## epg-4 Ectopic P granules protein 4 in Caenorhabditis elegans

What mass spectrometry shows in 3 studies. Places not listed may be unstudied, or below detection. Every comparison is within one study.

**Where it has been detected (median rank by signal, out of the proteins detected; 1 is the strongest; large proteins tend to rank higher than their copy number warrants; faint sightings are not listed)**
• L4 larva [rank 4100 of 6000 (1 study)]

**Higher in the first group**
• ufd-3 mutant vs wild type — whole Caenorhabditis elegans worms — 1.8x (n=3)

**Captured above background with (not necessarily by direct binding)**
• SUTU-7::TurboID pull-down vs rab-3 promoter TurboID control pull-down — streptavidin pull-downs from whole-worm lysates of Caenorhabditis elegans — 7.8x (n=3)